Rhodotorula toruloides RHTO_03492 (E3 SUMO-protein ligase nse2) [M7WQE3]

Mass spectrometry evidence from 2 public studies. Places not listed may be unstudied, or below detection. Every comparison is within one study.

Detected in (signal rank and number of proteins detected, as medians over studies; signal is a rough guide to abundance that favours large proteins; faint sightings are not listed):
- cultured cells	#1900 of 2800 (1 study)

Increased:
- adapted strain with 20 mmol/L H2O2 (171 h) vs parental strain without H2O2 (168 h), both in late stationary phase [Rhodotorula toruloides cells grown on xylose in batch bioreactors]: 1.9x (n=3)

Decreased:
- 168 h late stationary phase vs 48 h exponential phase [Rhodotorula toruloides cells grown on xylose in batch bioreactors]: 2x (n=3)